Title: Ptrhd1, Putative peptidyl-tRNA hydrolase PTRHD1, Mus musculus [D3Z4S3]

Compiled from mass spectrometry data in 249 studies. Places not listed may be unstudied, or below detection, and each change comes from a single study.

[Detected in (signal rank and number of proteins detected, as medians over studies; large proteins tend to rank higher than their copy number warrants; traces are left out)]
- pancreatic epithelial cells — rank 790 of 5400 (1 study)
- muscle-tendon junction — rank 840 of 3400 (1 study)
- rectus femoris muscle — rank 880 of 2700 (1 study)
- 2-cell embryo — rank 920 of 2200 (1 study)
- soleus muscle — rank 1200 of 3500 (4 studies, 1000 to 2100)
- 1-cell embryo — rank 960 of 2000 (2 studies, 880 to 1000)
- oocytes — rank 1000 of 2100 (2 studies, 480 to 1600)
- gastrocnemius muscle — rank 1400 of 4100 (3 studies, 1200 to 1500)
- splenic red pulp macrophages — rank 1800 of 6400 (1 study)
- lens fiber cells — rank 1100 of 2300 (1 study)
- quadriceps muscle — rank 1300 of 3100 (3 studies)
- full-grown oocytes — rank 1300 of 3200 (2 studies, 850 to 1800)
- renal proximal tubule cells — rank 1100 of 2000 (1 study)
- MutuDC cells — rank 2000 of 6400 (1 study)
- Hoxb8-derived macrophages — rank 1900 of 5100 (2 studies, 1700 to 2100)
- tendon — rank 1600 of 3600 (1 study)
- metaphase II oocytes — rank 1100 of 1600 (1 study)
- E0771 cells — rank 2100 of 6000 (1 study)
- AML cells — rank 2000 of 5600 (1 study)
- peritoneal mast cells — rank 1900 of 4700 (1 study)
- skeletal muscle — rank 1700 of 3700 (11 studies, middle half 1100 to 2100)
- pluripotent stem cells — rank 2300 of 7000 (1 study)
- cortex — rank 2100 of 5400 (2 studies, 2000 to 2300)
- peritoneal macrophages — rank 2400 of 6800 (1 study)
- oocytes and preimplantation embryos — rank 1600 of 2600 (1 study)
- reticulocytes — rank 1400 of 2000 (1 study)
- peritoneal exudate cells — rank 2100 of 4700 (1 study)
- epididymal white adipose tissue — rank 2400 of 6200 (3 studies, 1800 to 3100)
- spinal cord — rank 2600 of 6900 (1 study)
- cultured hippocampal neurons — rank 2000 of 4400 (1 study)
- blastocyst — rank 2000 of 4200 (1 study)
- MII oocytes — rank 1900 of 3800 (2 studies, 1000 to 2900)
- 4-cell embryo — rank 2000 of 3600 (2 studies, 870 to 3100)
- astrocytes — rank 2600 of 6200 (1 study)
- Hoxb8 progenitor cells — rank 2300 of 4800 (1 study)
- kidney tubules — rank 2600 of 6100 (2 studies, 2300 to 2900)
- striatum — rank 2500 of 5700 (5 studies, 1700 to 5400)
- heart infarct border zone — rank 1800 of 2900 (1 study)
- pancreatic islets — rank 2600 of 5900 (3 studies, 2500 to 3200)
- cerebellum — rank 2900 of 7000 (2 studies, 2400 to 3400)
- pancreas — rank 3100 of 7900 (1 study)
- GT1-7 cells — rank 2100 of 3700 (1 study)
- microglia — rank 2800 of 6700 (6 studies, 2000 to 4600)
- 8-cell embryo — rank 2200 of 3900 (2 studies, 1000 to 3300)
- neuroblastoma tumor — rank 3200 of 8200 (2 studies, 2000 to 4400)
- right ventricle — rank 2500 of 4800 (2 studies, 2200 to 2800)
- morula — rank 2300 of 4300 (2 studies, 1100 to 3600)
- NIH-3T3 cells — rank 3000 of 6800 (1 study)
- cardiac outflow tract — rank 2900 of 6200 (1 study)
- spleen — rank 3300 of 8100 (7 studies, 2800 to 5000)
- retina — rank 2900 of 6100 (2 studies, 2400 to 3500)
- heart — rank 2600 of 4800 (14 studies, middle half 2100 to 2800)
- pancreatic cancer organoids — rank 2700 of 5100 (1 study)
- diaphragm — rank 3000 of 6100 (1 study)
- T cells — rank 3300 of 7400 (1 study)
- pancreatic cancer cells — rank 3200 of 7100 (1 study)
- activated B cells — rank 3400 of 7800 (2 studies, 3100 to 3600)
- macrophages — rank 2800 of 5500 (2 studies, 1900 to 3800)
- gonadal white adipocytes — rank 3400 of 7600 (1 study)
- BV-2 cells — rank 3300 of 7100 (2 studies, 2600 to 3900)
- hypothalamus — rank 3100 of 6300 (5 studies, 1300 to 4300)
- hippocampus — rank 2900 of 5600 (12 studies, middle half 2400 to 3300)
- nucleus accumbens — rank 2900 of 5400 (1 study)
- brown adipose tissue — rank 3000 of 6000 (4 studies, 770 to 3600)
- intestine — rank 3500 of 7800 (2 studies, 2900 to 4000)
- cecum — rank 2600 of 4200 (1 study)
- cortical cultures (Mus musculus with Human alphaherpesvirus 1) — rank 2500 of 4100 (1 study)
- cortical cultures — rank 2600 of 4200 (1 study)
- bone marrow-derived macrophages — rank 3100 of 6200 (4 studies, 2600 to 3400)
- left ventricle — rank 2800 of 4900 (4 studies, 2100 to 3200)
- thymus — rank 3500 of 7900 (2 studies, 2500 to 4600)
- preosteoclasts — rank 3000 of 5600 (1 study)
- marginal zone B cells — rank 2800 of 4900 (1 study)
- alveolar macrophages — rank 2600 of 4000 (1 study)
- splenic marginal zone B cells — rank 2800 of 4900 (1 study)
- hematopoietic progenitor cells — rank 3300 of 6600 (1 study)
- colon — rank 3700 of 8200 (4 studies, 2500 to 4800)
- aorta — rank 2900 of 4800 (1 study)
- CD8+ T cells — rank 3500 of 6800 (4 studies, 2600 to 4500)
- heart left ventricle — rank 2700 of 4200 (1 study)
- embryonic stem cells — rank 3200 of 5700 (12 studies, middle half 2600 to 3900)
- prefrontal cortex — rank 3400 of 6300 (2 studies, 3200 to 3500)
- Hoxb8-derived neutrophils — rank 2700 of 3900 (1 study)
- spermatogonia — rank 3600 of 7300 (1 study)
- colon epithelial cells — rank 3600 of 7300 (2 studies, 3300 to 4000)
- embryonic fibroblasts — rank 3500 of 6600 (8 studies, middle half 3000 to 4100)
- mast cells — rank 3500 of 6600 (1 study)
- B16-F10 cells — rank 3700 of 7400 (1 study)
- brain — rank 3500 of 6300 (22 studies, middle half 2500 to 4100)
- lymph node T cells — rank 3700 of 7000 (1 study)
- kidney — rank 3600 of 6700 (9 studies, middle half 3300 to 4500)
- testis — rank 4100 of 8400 (3 studies, 2800 to 5200)
- visceral adipose tissue — rank 4200 of 8700 (1 study)
- spinal cord macrophages — rank 4100 of 8400 (1 study)
- embryonic cerebral cortex — rank 3600 of 6200 (2 studies, 2900 to 4300)
- bone marrow — rank 4000 of 7600 (2 studies, 3100 to 4900)
- sciatic nerve — rank 3500 of 5800 (2 studies, 2400 to 4600)
- BMA3.1A7 cells — rank 3400 of 5500 (1 study)
- cortical neurons — rank 3600 of 6200 (4 studies, 2400 to 4200)
- LM3 cells — rank 3500 of 5800 (1 study)
- cerebral cortex — rank 3800 of 6800 (7 studies, 2100 to 5300)
- lung — rank 4100 of 7900 (5 studies, 830 to 5400)
- CD4+ T cells — rank 3900 of 7100 (3 studies, 3800 to 4700)
- primary myoblasts — rank 3600 of 6000 (1 study)
- spermatocytes — rank 3900 of 7000 (1 study)
- retinal progenitor cells — rank 3200 of 4700 (1 study)
- ovary — rank 4200 of 7900 (1 study)
- small intestine — rank 3900 of 6900 (1 study)
- B16 cells — rank 3600 of 5600 (1 study)
- stomach — rank 4200 of 7700 (3 studies, 4200 to 4600)
- hippocampal neurons — rank 4300 of 8000 (1 study)
- glomerulus — rank 4200 of 7200 (2 studies, 3900 to 4500)
- bone marrow inflammatory monocytes — rank 4100 of 6700 (1 study)
- subcutaneous adipose tissue — rank 4700 of 8700 (1 study)
- spinal cord neural stem cells — rank 3700 of 5400 (1 study)
- ML-1 cells — rank 4200 of 7100 (1 study)
- round spermatids — rank 4200 of 7000 (1 study)
- spinal cord stem cell cultures — rank 4400 of 7700 (1 study)
- primary neurons — rank 4900 of 9200 (1 study)
- left atrium — rank 3800 of 5500 (1 study)
- liver — rank 4200 of 6500 (17 studies, middle half 2700 to 4600)
- liver sinusoidal endothelial cells — rank 4300 of 6500 (1 study)
- glomeruli — rank 5300 of 9700 (1 study)
- somites — rank 4600 of 7500 (1 study)
- brain endothelial cells — rank 4700 of 7200 (1 study)
- cytotoxic T cells — rank 4500 of 6800 (2 studies, 4400 to 4600)
- Hepa 1-6 cells — rank 4900 of 7800 (1 study)
- posterior presomitic mesoderm — rank 5100 of 7800 (1 study)
- embryo head — rank 5100 of 7400 (1 study)
- dorsal root ganglion — rank 6100 of 8800 (2 studies, 5400 to 6700)

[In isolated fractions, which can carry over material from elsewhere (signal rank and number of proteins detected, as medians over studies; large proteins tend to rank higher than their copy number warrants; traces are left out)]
- bone marrow, cytoplasm — rank 2000 of 7300 (1 study)
- brain microvessels, microvascular fragments — rank 2500 of 9100 (1 study)

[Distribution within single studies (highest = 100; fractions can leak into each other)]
- dorsal spinal cord 100, sciatic nerve 56, dorsal root ganglion 44

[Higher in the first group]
- trametinib plus nintedanib (3 days) vs untreated, in secreted proteins in concentrated culture supernatant of mouse 9091 pancreatic cancer cells: 1.5-fold (n=3)
- trametinib plus nintedanib (7 days) vs untreated, in secreted proteins in concentrated culture supernatant of mouse 9091 pancreatic cancer cells: 1.6-fold (n=3)
- activated vs naive, in primary B cells from mouse lymph nodes: 2.8-fold (n=3)
- anti-IgM (40 h) vs naive, in B cells purified from lymph nodes of adult C57BL/6 mice: 1.9-fold (n=3)
- anti-IgM + anti-CD40 + IL-4 (40 h) vs naive, in B cells purified from lymph nodes of adult C57BL/6 mice: 2.2-fold (n=3)
- anti-IgM + IL-4 (40 h) vs naive, in B cells purified from lymph nodes of adult C57BL/6 mice: 2.7-fold (n=3)
- 48 h vs 0 h, in mouse embryonic stem cell-derived gastruloids: 2.1-fold (n=3)
- 72 h vs 0 h, in mouse embryonic stem cell-derived gastruloids: 2-fold (n=3)
- 96 h vs 0 h, in mouse embryonic stem cell-derived gastruloids: 2.6-fold (n=3)
- 120 h vs 0 h, in mouse embryonic stem cell-derived gastruloids: 1.6-fold (n=3)
- high-fat diet-induced obesity vs chow-fed control, in inguinal white adipose tissue of adult male C57BL/6J mice: 2.6-fold (n=5)
- hepatocyte Tsc1 knockout with RagA GTP vs wild type, in livers of adult female mice after 24 h fasting: 1.6-fold (n=4)
- advanced NASH (fibrotic) vs normal, in liver of mice: 1.9-fold (n=8)
- IgE, IL-4 and IL-33 vs untreated, in cultured primary mouse mast cells: 1.7-fold (n=4)
- beta-cell Vps41 knockout vs floxed control, in pancreatic islets of female mice: 1.7-fold (n=3)

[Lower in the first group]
- LPS and IL-4 (24 h) vs naive, in CD19+ B cells sorted from lymph nodes of adult C57BL/6 mice: 1.6-fold (n=3)
- blastocyst vs full-grown oocyte, in blastocysts from C57BL/6J female x PWK/PhJ male mice, cultured in vitro from 8-cell embryos vs full-grown oocytes of C57BL/6J female mice: 2.3-fold (n=2)
- Compound 27 Elovl1 inhibitor (7 days) vs vehicle, in membrane fraction of bone marrow cells from INR leukemic mice co-cultured with bone marrow endothelial cells: 2.4-fold (n=3)
- CD3/CD28 activation for 48 h vs non-stimulated, empty vector, in primary CD4+ T cells from mice transduced with an empty vector: 1.8-fold (n=4)
- wild-type C. rodentium-attached cells (6 dpi) vs uninfected, in EpCAM+ colonic epithelial cells sorted from distal colon of C57BL/6 mice: 1.6-fold (n=3)
- CRM12 C. rodentium-attached cells (6 dpi) vs uninfected, in EpCAM+ colonic epithelial cells sorted from distal colon of C57BL/6 mice: 1.5-fold (n=3)
- mTOR inhibitor (48 h) vs untreated, in mouse E14 embryonic stem cells: 1.9-fold (n=3)
- Elp3 knockout vs control, both with 50 nM rapamycin, in mouse EPP2 pancreatic cancer cells with doxycycline-induced Cas9: 1.6-fold (n=5)
- 50 nM rapamycin (40 h) vs DMSO in Ctu1 knockout cells, in mouse EPP2 pancreatic cancer cells with doxycycline-induced Cas9: 1.5-fold (n=5)
- 50 nM rapamycin (40 h) vs DMSO in Elp3 knockout cells, in mouse EPP2 pancreatic cancer cells with doxycycline-induced Cas9: 1.5-fold (n=5)
- type 2 diabetes (DMSO vehicle) vs healthy control, in hippocampus of adult mice: 1.7-fold (n=4)
- 4F mini-oocytes (day 21) vs in vivo fully grown oocytes, in oocyte-like cells (mini-oocytes) induced in culture from mouse embryonic stem cells vs fully grown oocytes collected from ovaries of mice: quantified only in In vivo oocytes (n=3)

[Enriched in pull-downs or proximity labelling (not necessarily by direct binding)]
- 10 µM sterculic acid vs vehicle, no LPS, in streptavidin pull-downs of biotin-tetrazine clicked proteins from mouse DC2.4 dendritic cells: 2.9-fold (n=3)
- 10 µM sterculic acid vs vehicle, both after 100 ng/mL LPS for 24 h, in streptavidin pull-downs of biotin-tetrazine clicked proteins from mouse DC2.4 dendritic cells: 2-fold (n=3)

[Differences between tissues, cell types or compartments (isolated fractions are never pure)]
- isolated brain endothelial cells vs full brain tissue, in Mus musculus: 3.7-fold lower (n=4)
- dorsal spinal cord vs dorsal root ganglia, in Mus musculus: 2.1-fold higher (n=6)
- kidney vs brain, in Mus musculus: 1.7-fold lower (n=2)
- kidney vs liver, ZT7, in Mus musculus nuclear extract: quantified only in Kidney ZT7 (n=3)
- liver vs brain, in Mus musculus: 2.3-fold lower (n=2)
- lung vs liver, ZT7, in Mus musculus nuclear extract: quantified only in Lung ZT7 (n=3)
- pDC vs cDC1, in Mus musculus: 12-fold lower (n=4)
- tendon vs central muscle, in soleus muscle of mice, dissected into parts: 3-fold lower (n=4)
- tendon vs muscle-tendon junction, in soleus muscle of mice, dissected into parts: 2.8-fold lower (n=4)